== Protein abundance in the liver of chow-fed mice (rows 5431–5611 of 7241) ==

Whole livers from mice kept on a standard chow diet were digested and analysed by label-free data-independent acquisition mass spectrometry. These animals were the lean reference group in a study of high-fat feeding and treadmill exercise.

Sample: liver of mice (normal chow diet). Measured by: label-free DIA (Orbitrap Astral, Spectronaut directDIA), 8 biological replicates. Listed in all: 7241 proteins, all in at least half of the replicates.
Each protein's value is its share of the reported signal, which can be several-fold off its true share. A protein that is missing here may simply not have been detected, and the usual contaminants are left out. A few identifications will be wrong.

{"gene": "Slc15a4", "protein id": "Q91W98", "name": "Solute carrier family 15 member 4", "abundance (ppm)": 7.2, "detected in": "8/8"}
{"gene": "Swi5", "protein id": "Q8K3D3", "name": "DNA repair protein SWI5 homolog", "abundance (ppm)": 7.2, "detected in": "8/8"}
{"gene": "Glmp", "protein id": "Q9JHJ3", "name": "Glycosylated lysosomal membrane protein", "abundance (ppm)": 7.2, "detected in": "8/8"}
{"gene": "Inpp5d", "protein id": "Q9ES52", "name": "Phosphatidylinositol 3,4,5-trisphosphate 5-phosphatase 1", "abundance (ppm)": 7.2, "detected in": "8/8"}
{"gene": "Cav1", "protein id": "P49817", "name": "Caveolin-1", "abundance (ppm)": 7.2, "detected in": "8/8"}
{"gene": "Ubap2", "protein id": "Q91VX2", "name": "Ubiquitin-associated protein 2", "abundance (ppm)": 7.1, "detected in": "8/8"}
{"gene": "Uri1", "protein id": "Q3TLD5", "name": "Unconventional prefoldin RPB5 interactor", "abundance (ppm)": 7.1, "detected in": "8/8"}
{"gene": "Arfgap3", "protein id": "Q9D8S3", "name": "ADP-ribosylation factor GTPase-activating protein 3", "abundance (ppm)": 7.1, "detected in": "8/8"}
{"gene": "Nrbf2", "protein id": "Q8VCQ3", "name": "Nuclear receptor-binding factor 2", "abundance (ppm)": 7.1, "detected in": "8/8"}
{"gene": "Lyar", "protein id": "Q08288", "name": "Cell growth-regulating nucleolar protein", "abundance (ppm)": 7.1, "detected in": "8/8"}
{"gene": "Smad5", "protein id": "P97454", "name": "Mothers against decapentaplegic homolog 5", "abundance (ppm)": 7.1, "detected in": "8/8"}
{"gene": "Rab23", "protein id": "P35288", "name": "Ras-related protein Rab-23", "abundance (ppm)": 7.1, "detected in": "8/8"}
{"gene": "Setd6", "protein id": "Q9CWY3", "name": "N-lysine methyltransferase SETD6", "abundance (ppm)": 7.1, "detected in": "8/8"}
{"gene": "Afg2b", "protein id": "A0A7N9VSG0", "name": "ATPase family gene 2 protein homolog B", "abundance (ppm)": 7.1, "detected in": "8/8"}
{"gene": "Cln3", "protein id": "Q61124", "name": "Battenin", "abundance (ppm)": 7.1, "detected in": "8/8"}
{"gene": "Gtf3c1", "protein id": "Q8K284", "name": "General transcription factor 3C polypeptide 1", "abundance (ppm)": 7.1, "detected in": "8/8"}
{"gene": "Ubl7", "protein id": "Q91W67", "name": "Ubiquitin-like protein 7", "abundance (ppm)": 7.1, "detected in": "8/8"}
{"gene": "Fbn1", "protein id": "Q61554", "name": "Fibrillin-1", "abundance (ppm)": 7.1, "detected in": "8/8"}
{"gene": "Champ1", "protein id": "Q8K327", "name": "Chromosome alignment-maintaining phosphoprotein 1", "abundance (ppm)": 7.1, "detected in": "8/8"}
{"gene": "Sash1", "protein id": "P59808", "name": "SAM and SH3 domain-containing protein 1", "abundance (ppm)": 7.1, "detected in": "8/8"}
{"gene": "Pank2", "protein id": "Q7M753", "name": "Pantothenate kinase 2, mitochondrial", "abundance (ppm)": 7.1, "detected in": "8/8"}
{"gene": "Hikeshi", "protein id": "Q9DD02", "name": "Protein Hikeshi", "abundance (ppm)": 7.1, "detected in": "8/8"}
{"gene": "Git2", "protein id": "Q9JLQ2", "name": "ARF GTPase-activating protein GIT2", "abundance (ppm)": 7.1, "detected in": "8/8"}
{"gene": "Stim2", "protein id": "P83093", "name": "Stromal interaction molecule 2", "abundance (ppm)": 7.1, "detected in": "8/8"}
{"gene": "Them6", "protein id": "Q80ZW2", "name": "Protein THEM6", "abundance (ppm)": 7.1, "detected in": "8/8"}
{"gene": "Cdh5", "protein id": "P55284", "name": "Cadherin-5", "abundance (ppm)": 7.1, "detected in": "8/8"}
{"gene": "Swap70", "protein id": "Q6A028", "name": "Switch-associated protein 70", "abundance (ppm)": 7.1, "detected in": "8/8"}
{"gene": "Mtmr6", "protein id": "Q8VE11", "name": "Phosphatidylinositol-3,5-bisphosphate 3-phosphatase MTMR6", "abundance (ppm)": 7.1, "detected in": "8/8"}
{"gene": "Sms", "protein id": "P97355", "name": "Spermine synthase", "abundance (ppm)": 7.1, "detected in": "8/8"}
{"gene": "Gypc", "protein id": "Q78HU7", "name": "Glycophorin-C", "abundance (ppm)": 7.1, "detected in": "8/8"}
{"gene": "Nde1", "protein id": "Q9CZA6", "name": "Nuclear distribution protein nudE homolog 1", "abundance (ppm)": 7.1, "detected in": "8/8"}
{"gene": "P4ha1", "protein id": "Q60715", "name": "Prolyl 4-hydroxylase subunit alpha-1", "abundance (ppm)": 7, "detected in": "8/8"}
{"gene": "Zc3hc1", "protein id": "Q80YV2", "name": "Zinc finger C3HC-type protein 1", "abundance (ppm)": 7, "detected in": "8/8"}
{"gene": "Ythdc1", "protein id": "E9Q5K9", "name": "YTH domain-containing protein 1", "abundance (ppm)": 7, "detected in": "8/8"}
{"gene": "Heatr6", "protein id": "Q6P1G0", "name": "HEAT repeat-containing protein 6", "abundance (ppm)": 7, "detected in": "8/8"}
{"gene": "Antkmt", "protein id": "Q501J2", "name": "Adenine nucleotide translocase lysine N-methyltransferase", "abundance (ppm)": 7, "detected in": "8/8"}
{"gene": "Tyw5", "protein id": "A2RSX7", "name": "tRNA wybutosine-synthesizing protein 5", "abundance (ppm)": 7, "detected in": "8/8"}
{"gene": "Vps37b", "protein id": "Q8R0J7", "name": "Vacuolar protein sorting-associated protein 37B", "abundance (ppm)": 7, "detected in": "8/8"}
{"gene": "Pyroxd2", "protein id": "Q3U4I7", "name": "Pyridine nucleotide-disulfide oxidoreductase domain-containing protein 2", "abundance (ppm)": 7, "detected in": "8/8"}
{"gene": "Dock2", "protein id": "Q8C3J5", "name": "Dedicator of cytokinesis protein 2", "abundance (ppm)": 7, "detected in": "8/8"}
{"gene": "Ddx51", "protein id": "Q6P9R1", "name": "ATP-dependent RNA helicase DDX51", "abundance (ppm)": 7, "detected in": "8/8"}
{"gene": "Mtfr1", "protein id": "Q99MB2", "name": "Mitochondrial fission regulator 1", "abundance (ppm)": 7, "detected in": "8/8"}
{"gene": "Fgfr4", "protein id": "Q03142", "name": "Fibroblast growth factor receptor 4", "abundance (ppm)": 7, "detected in": "8/8"}
{"gene": "Fam20b", "protein id": "Q8VCS3", "name": "Glycosaminoglycan xylosylkinase", "abundance (ppm)": 7, "detected in": "8/8"}
{"gene": "Ash2l", "protein id": "Q91X20", "name": "Set1/Ash2 histone methyltransferase complex subunit ASH2", "abundance (ppm)": 7, "detected in": "8/8"}
{"gene": "Ptprg", "protein id": "Q05909", "name": "Receptor-type tyrosine-protein phosphatase gamma", "abundance (ppm)": 7, "detected in": "8/8"}
{"gene": "Zftraf1", "protein id": "P0DW87", "name": "Zinc finger TRAF-type-containing protein 1", "abundance (ppm)": 7, "detected in": "8/8"}
{"gene": "Plekho2", "protein id": "Q8K124", "name": "Pleckstrin homology domain-containing family O member 2", "abundance (ppm)": 7, "detected in": "8/8"}
{"gene": "Cnot6l", "protein id": "Q8VEG6", "name": "CCR4-NOT transcription complex subunit 6-like", "abundance (ppm)": 7, "detected in": "8/8"}
{"gene": "Mmp19", "protein id": "Q9JHI0", "name": "Matrix metalloproteinase-19", "abundance (ppm)": 7, "detected in": "8/8"}
{"gene": "Crym", "protein id": "O54983", "name": "Ketimine reductase mu-crystallin", "abundance (ppm)": 7, "detected in": "8/8"}
{"gene": "Pptc7", "protein id": "Q6NVE9", "name": "Protein phosphatase PTC7 homolog", "abundance (ppm)": 7, "detected in": "8/8"}
{"gene": "Rab11fip2", "protein id": "G3XA57", "name": "Rab11 family-interacting protein 2", "abundance (ppm)": 7, "detected in": "8/8"}
{"gene": "Mapda", "protein id": "Q80SY6", "name": "N6-Methyl-AMP deaminase", "abundance (ppm)": 7, "detected in": "8/8"}
{"gene": "Ptpn2", "protein id": "Q06180", "name": "Tyrosine-protein phosphatase non-receptor type 2", "abundance (ppm)": 7, "detected in": "8/8"}
{"gene": "Helb", "protein id": "Q6NVF4", "name": "DNA helicase B", "abundance (ppm)": 7, "detected in": "8/8"}
{"gene": "Stradb", "protein id": "Q8K4T3", "name": "STE20-related kinase adapter protein beta", "abundance (ppm)": 7, "detected in": "8/8"}
{"gene": "Mrc2", "protein id": "Q64449", "name": "C-type mannose receptor 2", "abundance (ppm)": 7, "detected in": "8/8"}
{"gene": "Arpin", "protein id": "Q9D0A3", "name": "Arpin", "abundance (ppm)": 6.9, "detected in": "8/8"}
{"gene": "Tmem35b", "protein id": "Q3U0Y2", "name": "Transmembrane protein 35B", "abundance (ppm)": 6.9, "detected in": "8/8"}
{"gene": "Natd1", "protein id": "Q9DBW3", "name": "Protein NATD1", "abundance (ppm)": 6.9, "detected in": "7/8"}
{"gene": "Tsc2", "protein id": "Q61037", "name": "Tuberin", "abundance (ppm)": 6.9, "detected in": "8/8"}
{"gene": "Aplp2", "protein id": "Q06335", "name": "Amyloid beta precursor like protein 2", "abundance (ppm)": 6.9, "detected in": "8/8"}
{"gene": "Hsbp1", "protein id": "Q9CQZ1", "name": "Heat shock factor-binding protein 1", "abundance (ppm)": 6.9, "detected in": "8/8"}
{"gene": "Utp6", "protein id": "Q8VCY6", "name": "U3 small nucleolar RNA-associated protein 6 homolog", "abundance (ppm)": 6.9, "detected in": "8/8"}
{"gene": "Mreg", "protein id": "Q6NVG5", "name": "Melanoregulin", "abundance (ppm)": 6.9, "detected in": "8/8"}
{"gene": "Cela1", "protein id": "Q91X79", "name": "Chymotrypsin-like elastase family member 1", "abundance (ppm)": 6.9, "detected in": "8/8"}
{"gene": "Gabpb2", "protein id": "P81069", "name": "GA-binding protein subunit beta-2", "abundance (ppm)": 6.9, "detected in": "8/8"}
{"gene": "Cops7b", "protein id": "Q8BV13", "name": "COP9 signalosome complex subunit 7b", "abundance (ppm)": 6.9, "detected in": "8/8"}
{"gene": "Ltf", "protein id": "P08071", "name": "Lactotransferrin", "abundance (ppm)": 6.9, "detected in": "8/8"}
{"gene": "Pus7", "protein id": "Q91VU7", "name": "Pseudouridylate synthase 7 homolog", "abundance (ppm)": 6.9, "detected in": "8/8"}
{"gene": "Shprh", "protein id": "Q7TPQ3", "name": "E3 ubiquitin-protein ligase SHPRH", "abundance (ppm)": 6.9, "detected in": "8/8"}
{"gene": "Krr1", "protein id": "Q8BGA5", "name": "KRR1 small subunit processome component homolog", "abundance (ppm)": 6.9, "detected in": "8/8"}
{"gene": "Trmt1l", "protein id": "A2RSY6", "name": "tRNA (guanine(27)-N(2))-dimethyltransferase", "abundance (ppm)": 6.9, "detected in": "8/8"}
{"gene": "Chd1", "protein id": "P40201", "name": "Chromodomain-helicase-DNA-binding protein 1", "abundance (ppm)": 6.9, "detected in": "8/8"}
{"gene": "B3galt6", "protein id": "Q91Z92", "name": "Beta-1,3-galactosyltransferase 6", "abundance (ppm)": 6.9, "detected in": "8/8"}
{"gene": "Pdss1", "protein id": "Q33DR2", "name": "All trans-polyprenyl-diphosphate synthase PDSS1", "abundance (ppm)": 6.9, "detected in": "8/8"}
{"gene": "Mrpl30", "protein id": "Q9D7N6", "name": "Large ribosomal subunit protein uL30m", "abundance (ppm)": 6.9, "detected in": "8/8"}
{"gene": "Zc3h18", "protein id": "Q0P678", "name": "Zinc finger CCCH domain-containing protein 18", "abundance (ppm)": 6.8, "detected in": "8/8"}
{"gene": "Onecut2", "protein id": "Q6XBJ3", "name": "One cut domain family member 2", "abundance (ppm)": 6.8, "detected in": "8/8"}
{"gene": "Fgd6", "protein id": "Q69ZL1", "name": "FYVE, RhoGEF and PH domain-containing protein 6", "abundance (ppm)": 6.8, "detected in": "8/8"}
{"gene": "Lyst", "protein id": "P97412", "name": "Lysosomal-trafficking regulator", "abundance (ppm)": 6.8, "detected in": "8/8"}
{"gene": "Agpat1", "protein id": "O35083", "name": "1-acyl-sn-glycerol-3-phosphate acyltransferase alpha", "abundance (ppm)": 6.8, "detected in": "8/8"}
{"gene": "Smcr8", "protein id": "Q3UMB5", "name": "Guanine nucleotide exchange protein SMCR8", "abundance (ppm)": 6.8, "detected in": "8/8"}
{"gene": "Fbxw11", "protein id": "Q5SRY7", "name": "F-box/WD repeat-containing protein 11", "abundance (ppm)": 6.8, "detected in": "8/8"}
{"gene": "Arhgef15", "protein id": "Q5FWH6", "name": "Rho guanine nucleotide exchange factor 15", "abundance (ppm)": 6.8, "detected in": "8/8"}
{"gene": "Plk4", "protein id": "Q64702", "name": "Serine/threonine-protein kinase PLK4", "abundance (ppm)": 6.8, "detected in": "6/8"}
{"gene": "Rab3d", "protein id": "P35276", "name": "Ras-related protein Rab-3D", "abundance (ppm)": 6.8, "detected in": "8/8"}
{"gene": "Ric1", "protein id": "Q69ZJ7", "name": "Guanine nucleotide exchange factor subunit RIC1", "abundance (ppm)": 6.8, "detected in": "8/8"}
{"gene": "Keap1", "protein id": "Q9Z2X8", "name": "Kelch-like ECH-associated protein 1", "abundance (ppm)": 6.8, "detected in": "8/8"}
{"gene": "Fuca2", "protein id": "Q99KR8", "name": "Plasma alpha-L-fucosidase", "abundance (ppm)": 6.8, "detected in": "8/8"}
{"gene": "Tenm3", "protein id": "Q9WTS6", "name": "Teneurin-3", "abundance (ppm)": 6.8, "detected in": "8/8"}
{"gene": "Cnrip1", "protein id": "Q5M8N0", "name": "CB1 cannabinoid receptor-interacting protein 1", "abundance (ppm)": 6.8, "detected in": "8/8"}
{"gene": "Gpkow", "protein id": "Q56A08", "name": "G-patch domain and KOW motifs-containing protein", "abundance (ppm)": 6.8, "detected in": "8/8"}
{"gene": "Imp4", "protein id": "Q8VHZ7", "name": "U3 small nucleolar ribonucleoprotein protein IMP4", "abundance (ppm)": 6.8, "detected in": "8/8"}
{"gene": "Npr1", "protein id": "P18293", "name": "Atrial natriuretic peptide receptor 1", "abundance (ppm)": 6.8, "detected in": "8/8"}
{"gene": "Dtnbp1", "protein id": "Q91WZ8", "name": "Dysbindin", "abundance (ppm)": 6.8, "detected in": "8/8"}
{"gene": "Nxt2", "protein id": "Q3UNA4", "name": "NTF2-related export protein 2", "abundance (ppm)": 6.7, "detected in": "8/8"}
{"gene": "Ghr", "protein id": "P16882", "name": "Growth hormone receptor", "abundance (ppm)": 6.7, "detected in": "8/8"}
{"gene": "Ubtd1", "protein id": "Q91WB7", "name": "Ubiquitin domain-containing protein 1", "abundance (ppm)": 6.7, "detected in": "8/8"}
{"gene": "App", "protein id": "P12023", "name": "Amyloid-beta precursor protein", "abundance (ppm)": 6.7, "detected in": "8/8"}
{"gene": "Akap10", "protein id": "O88845", "name": "A-kinase anchor protein 10, mitochondrial", "abundance (ppm)": 6.7, "detected in": "8/8"}
{"gene": "Hmgcr", "protein id": "Q01237", "name": "3-hydroxy-3-methylglutaryl-coenzyme A reductase", "abundance (ppm)": 6.7, "detected in": "8/8"}
{"gene": "Patj", "protein id": "Q63ZW7", "name": "InaD-like protein", "abundance (ppm)": 6.7, "detected in": "8/8"}
{"gene": "Ptpn21", "protein id": "Q62136", "name": "Tyrosine-protein phosphatase non-receptor type 21", "abundance (ppm)": 6.7, "detected in": "8/8"}
{"gene": "Tdrd3", "protein id": "Q91W18", "name": "Tudor domain-containing protein 3", "abundance (ppm)": 6.7, "detected in": "8/8"}
{"gene": "Nr2f2", "protein id": "P43135", "name": "COUP transcription factor 2", "abundance (ppm)": 6.7, "detected in": "8/8"}
{"gene": "Arid1b", "protein id": "E9Q4N7", "name": "AT-rich interactive domain-containing protein 1B", "abundance (ppm)": 6.7, "detected in": "8/8"}
{"gene": "Fbxo30", "protein id": "Q8BJL1", "name": "F-box only protein 30", "abundance (ppm)": 6.7, "detected in": "8/8"}
{"gene": "Cfap20", "protein id": "Q8BTU1", "name": "Cilia- and flagella-associated protein 20", "abundance (ppm)": 6.7, "detected in": "8/8"}
{"gene": "Cc2d1b", "protein id": "Q8BRN9", "name": "Coiled-coil and C2 domain-containing protein 1B", "abundance (ppm)": 6.7, "detected in": "8/8"}
{"gene": "Nr1h4", "protein id": "Q60641", "name": "Bile acid receptor", "abundance (ppm)": 6.7, "detected in": "8/8"}
{"gene": "Trim33", "protein id": "Q99PP7", "name": "E3 ubiquitin-protein ligase TRIM33", "abundance (ppm)": 6.7, "detected in": "8/8"}
{"gene": "Hps5", "protein id": "P59438", "name": "BLOC-2 complex member HPS5", "abundance (ppm)": 6.7, "detected in": "8/8"}
{"gene": "Sumf2", "protein id": "Q8BPG6", "name": "Inactive C-alpha-formylglycine-generating enzyme 2", "abundance (ppm)": 6.7, "detected in": "8/8"}
{"gene": "Ngp", "protein id": "O08692", "name": "Neutrophilic granule protein", "abundance (ppm)": 6.6, "detected in": "8/8"}
{"gene": "Zhx3", "protein id": "Q8C0Q2", "name": "Zinc fingers and homeoboxes protein 3", "abundance (ppm)": 6.6, "detected in": "8/8"}
{"gene": "Mpo", "protein id": "P11247", "name": "Myeloperoxidase", "abundance (ppm)": 6.6, "detected in": "8/8"}
{"gene": "Kank3", "protein id": "Q9Z1P7", "name": "KN motif and ankyrin repeat domain-containing protein 3", "abundance (ppm)": 6.6, "detected in": "8/8"}
{"gene": "Rnf5", "protein id": "O35445", "name": "E3 ubiquitin-protein ligase RNF5", "abundance (ppm)": 6.6, "detected in": "7/8"}
{"gene": "Tanc1", "protein id": "Q0VGY8", "name": "Protein TANC1", "abundance (ppm)": 6.6, "detected in": "8/8"}
{"gene": "Tle5", "protein id": "P63002", "name": "TLE family member 5", "abundance (ppm)": 6.6, "detected in": "8/8"}
{"gene": "Plxna4", "protein id": "Q80UG2", "name": "Plexin-A4", "abundance (ppm)": 6.6, "detected in": "8/8"}
{"gene": "Desi1", "protein id": "Q9CQT7", "name": "Desumoylating isopeptidase 1", "abundance (ppm)": 6.6, "detected in": "8/8"}
{"gene": "Btbd9", "protein id": "Q8C726", "name": "BTB/POZ domain-containing protein 9", "abundance (ppm)": 6.6, "detected in": "8/8"}
{"gene": "Smg1", "protein id": "Q8BKX6", "name": "Serine/threonine-protein kinase SMG1", "abundance (ppm)": 6.6, "detected in": "8/8"}
{"gene": "Pomp", "protein id": "Q9CQT5", "name": "Proteasome maturation protein", "abundance (ppm)": 6.6, "detected in": "8/8"}
{"gene": "Arhgap6", "protein id": "O54834", "name": "Rho GTPase-activating protein 6", "abundance (ppm)": 6.6, "detected in": "8/8"}
{"gene": "Inpp5a", "protein id": "Q7TNC9", "name": "Inositol polyphosphate-5-phosphatase A", "abundance (ppm)": 6.6, "detected in": "8/8"}
{"gene": "Epb41l4b", "protein id": "Q9JMC8", "name": "Band 4.1-like protein 4B", "abundance (ppm)": 6.6, "detected in": "8/8"}
{"gene": "Eif1a", "protein id": "Q60872", "name": "Eukaryotic translation initiation factor 1A", "abundance (ppm)": 6.6, "detected in": "8/8"}
{"gene": "Prlr", "protein id": "Q08501", "name": "Prolactin receptor", "abundance (ppm)": 6.6, "detected in": "7/8"}
{"gene": "Tmem260", "protein id": "Q8BMD6", "name": "Protein O-mannosyl-transferase TMEM260", "abundance (ppm)": 6.6, "detected in": "8/8"}
{"gene": "Znf598", "protein id": "Q80YR4", "name": "E3 ubiquitin-protein ligase ZNF598", "abundance (ppm)": 6.6, "detected in": "8/8"}
{"gene": "Arap3", "protein id": "Q8R5G7", "name": "Arf-GAP with Rho-GAP domain, ANK repeat and PH domain-containing protein 3", "abundance (ppm)": 6.6, "detected in": "8/8"}
{"gene": "Rpap1", "protein id": "Q80TE0", "name": "RNA polymerase II-associated protein 1", "abundance (ppm)": 6.6, "detected in": "8/8"}
{"gene": "Lect2", "protein id": "O88803", "name": "Leukocyte cell-derived chemotaxin-2", "abundance (ppm)": 6.6, "detected in": "8/8"}
{"gene": "Atp11b", "protein id": "Q6DFW5", "name": "Phospholipid-transporting ATPase IF", "abundance (ppm)": 6.6, "detected in": "8/8"}
{"gene": "Tifa", "protein id": "Q793I8", "name": "TRAF-interacting protein with FHA domain-containing protein A", "abundance (ppm)": 6.5, "detected in": "8/8"}
{"gene": "Rhbdd3", "protein id": "Q8BP97", "name": "Rhomboid domain-containing protein 3", "abundance (ppm)": 6.5, "detected in": "8/8"}
{"gene": "Atrx", "protein id": "Q61687", "name": "Transcriptional regulator ATRX", "abundance (ppm)": 6.5, "detected in": "8/8"}
{"gene": "Zcchc2", "protein id": "Q69ZB8", "name": "Zinc finger CCHC domain-containing protein 2", "abundance (ppm)": 6.5, "detected in": "7/8"}
{"gene": "P18528", "protein id": "P18528", "name": "Ig heavy chain V region 6.96", "abundance (ppm)": 6.5, "detected in": "8/8"}
{"gene": "Ubxn8", "protein id": "Q9QZ49", "name": "UBX domain-containing protein 8", "abundance (ppm)": 6.5, "detected in": "8/8"}
{"gene": "Gmds", "protein id": "Q8K0C9", "name": "GDP-mannose 4,6 dehydratase", "abundance (ppm)": 6.5, "detected in": "8/8"}
{"gene": "Prkcz", "protein id": "Q02956", "name": "Protein kinase C zeta type", "abundance (ppm)": 6.5, "detected in": "8/8"}
{"gene": "Txnip", "protein id": "Q8BG60", "name": "Thioredoxin-interacting protein", "abundance (ppm)": 6.5, "detected in": "8/8"}
{"gene": "Polr1a", "protein id": "O35134", "name": "DNA-directed RNA polymerase I subunit RPA1", "abundance (ppm)": 6.5, "detected in": "8/8"}
{"gene": "Tacc2", "protein id": "Q9JJG0", "name": "Transforming acidic coiled-coil-containing protein 2", "abundance (ppm)": 6.5, "detected in": "8/8"}
{"gene": "Mto1", "protein id": "Q923Z3", "name": "5-taurinomethyluridine-[tRNA] synthase subunit MTO1, mitochondrial", "abundance (ppm)": 6.5, "detected in": "8/8"}
{"gene": "Psd3", "protein id": "Q2PFD7", "name": "PH and SEC7 domain-containing protein 3", "abundance (ppm)": 6.5, "detected in": "8/8"}
{"gene": "Slc22a23", "protein id": "Q3UHH2", "name": "Solute carrier family 22 member 23", "abundance (ppm)": 6.5, "detected in": "8/8"}
{"gene": "Tut1", "protein id": "Q8R3F9", "name": "Speckle targeted PIP5K1A-regulated poly(A) polymerase", "abundance (ppm)": 6.5, "detected in": "8/8"}
{"gene": "Sh3kbp1", "protein id": "Q8R550", "name": "SH3 domain-containing kinase-binding protein 1", "abundance (ppm)": 6.5, "detected in": "8/8"}
{"gene": "Fundc2", "protein id": "Q9D6K8", "name": "FUN14 domain-containing protein 2", "abundance (ppm)": 6.5, "detected in": "8/8"}
{"gene": "Dock9", "protein id": "Q8BIK4", "name": "Dedicator of cytokinesis protein 9", "abundance (ppm)": 6.5, "detected in": "8/8"}
{"gene": "Med12", "protein id": "A2AGH6", "name": "Mediator of RNA polymerase II transcription subunit 12", "abundance (ppm)": 6.5, "detected in": "8/8"}
{"gene": "Polg", "protein id": "P54099", "name": "DNA polymerase subunit gamma-1", "abundance (ppm)": 6.5, "detected in": "8/8"}
{"gene": "Paf1", "protein id": "Q8K2T8", "name": "RNA polymerase II-associated factor 1 homolog", "abundance (ppm)": 6.5, "detected in": "8/8"}
{"gene": "Psme3ip1", "protein id": "Q91WE2", "name": "PSME3-interacting protein", "abundance (ppm)": 6.5, "detected in": "8/8"}
{"gene": "Cacna2d1", "protein id": "O08532", "name": "Voltage-dependent calcium channel subunit alpha-2/delta-1", "abundance (ppm)": 6.4, "detected in": "8/8"}
{"gene": "Tmem30b", "protein id": "Q8BHG3", "name": "Cell cycle control protein 50B", "abundance (ppm)": 6.4, "detected in": "8/8"}
{"gene": "Abtb2", "protein id": "Q7TQI7", "name": "Ankyrin repeat and BTB/POZ domain-containing protein 2", "abundance (ppm)": 6.4, "detected in": "8/8"}
{"gene": "Mrpl57", "protein id": "Q9CQF8", "name": "Large ribosomal subunit protein mL63", "abundance (ppm)": 6.4, "detected in": "8/8"}
{"gene": "Ipo13", "protein id": "Q8K0C1", "name": "Importin-13", "abundance (ppm)": 6.4, "detected in": "8/8"}
{"gene": "Kiaa2013", "protein id": "Q91X21", "name": "Uncharacterized protein KIAA2013", "abundance (ppm)": 6.4, "detected in": "8/8"}
{"gene": "Fbxl4", "protein id": "Q8BH70", "name": "F-box/LRR-repeat protein 4", "abundance (ppm)": 6.4, "detected in": "8/8"}
{"gene": "Cdk18", "protein id": "Q04899", "name": "Cyclin-dependent kinase 18", "abundance (ppm)": 6.4, "detected in": "8/8"}
{"gene": "Ensa", "protein id": "P60840", "name": "Alpha-endosulfine", "abundance (ppm)": 6.4, "detected in": "8/8"}
{"gene": "Tmem242", "protein id": "Q8VCR3", "name": "Transmembrane protein 242", "abundance (ppm)": 6.4, "detected in": "8/8"}
{"gene": "Ddx31", "protein id": "Q6NZQ2", "name": "ATP-dependent DNA helicase DDX31", "abundance (ppm)": 6.4, "detected in": "8/8"}
{"gene": "Mfap1a/Mfap1b", "protein id": "C0HKD8", "name": "Microfibrillar-associated protein 1A", "abundance (ppm)": 6.4, "detected in": "8/8"}
{"gene": "Stap2", "protein id": "Q8R0L1", "name": "Signal-transducing adaptor protein 2", "abundance (ppm)": 6.4, "detected in": "8/8"}
{"gene": "Dmxl1", "protein id": "Q6PNC0", "name": "DmX-like protein 1", "abundance (ppm)": 6.4, "detected in": "8/8"}
{"gene": "Ppp1r37", "protein id": "Q8BKR5", "name": "Protein phosphatase 1 regulatory subunit 37", "abundance (ppm)": 6.4, "detected in": "8/8"}
{"gene": "P84750", "protein id": "P84750", "name": "Ig kappa chain V region Mem5", "abundance (ppm)": 6.4, "detected in": "7/8"}
{"gene": "Snx13", "protein id": "Q6PHS6", "name": "Sorting nexin-13", "abundance (ppm)": 6.4, "detected in": "8/8"}
{"gene": "Slx9", "protein id": "P58468", "name": "Ribosome biogenesis protein SLX9 homolog", "abundance (ppm)": 6.4, "detected in": "8/8"}
{"gene": "Elp6", "protein id": "Q8BK75", "name": "Elongator complex protein 6", "abundance (ppm)": 6.4, "detected in": "8/8"}
{"gene": "Fam219b", "protein id": "Q14DQ1", "name": "Protein FAM219B", "abundance (ppm)": 6.4, "detected in": "6/8"}
{"gene": "Oaf", "protein id": "Q8QZR4", "name": "Out at first protein homolog", "abundance (ppm)": 6.4, "detected in": "8/8"}